Title: Calponin-homology (CH) domain-containing protein (cpn-4), Caenorhabditis elegans

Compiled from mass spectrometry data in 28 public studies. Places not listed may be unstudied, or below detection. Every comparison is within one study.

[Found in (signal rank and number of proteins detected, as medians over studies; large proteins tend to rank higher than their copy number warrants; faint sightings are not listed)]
  whole body [rank 800 of 4700 (7 studies, 400 to 2300)]
  whole worm [rank 600 of 1400 (1 study)]
  dauer larva [rank 1000 of 3100 (1 study)]
  L4 larva [rank 760 of 1700 (1 study)]
  larva [rank 1100 of 3300 (1 study)]
  whole animal [rank 1400 of 4700 (4 studies, 550 to 2800)]
  young adult [rank 1500 of 4900 (3 studies, 720 to 1500)]
  whole organism [rank 1500 of 4100 (6 studies, 570 to 2600)]
  adult worm [rank 1100 of 2100 (1 study)]
  gonad [rank 1300 of 2500 (1 study)]

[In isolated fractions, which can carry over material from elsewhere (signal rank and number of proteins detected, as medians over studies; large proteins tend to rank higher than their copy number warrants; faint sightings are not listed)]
  whole-animal lysate, soluble fraction [rank 760 of 4000 (1 study)]

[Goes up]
  adult day 10 vs adult day 1 — single whole adult Caenorhabditis elegans worms — 3.7x (n=10)
  adult day 5 vs adult day 1 — single whole adult Caenorhabditis elegans worms — 2.4x (n=11)
  UV-B (60 mJ/cm2, 6 h) vs mock treatment — whole L1 larvae of Caenorhabditis elegans (wild type N2) — 1.5x (n=5)
  UV-B (60 mJ/cm2, 6 h) vs mock treatment — whole L1 larvae of Caenorhabditis elegans lin-52(n771) mutants — 1.7x (n=5)
  added Hsp17 vs no added chaperone — soluble fraction of lysate from non-synchronized hsp-17 deletion Caenorhabditis elegans heated at 37 °C — 2.1x (n=4)
  tif-1A RNAi vs control RNAi at adult day 12 — whole adult Caenorhabditis elegans worms fed E. coli HT115 — 1.6x (n=5)
  200 µg/mL silica nanoparticles vs water mock control — whole 4-day-old adult Caenorhabditis elegans EG1285 unc-47p::GFP GABAergic reporter worms — 2.3x (n=6)

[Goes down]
  day 6 vs day 0, wild type — insoluble protein aggregates from Caenorhabditis elegans — 1.6x (n=3)
  added Sip1 vs no added chaperone — insoluble fraction of lysate from non-synchronized hsp-17 deletion Caenorhabditis elegans heated at 37 °C — 3.7x (n=4)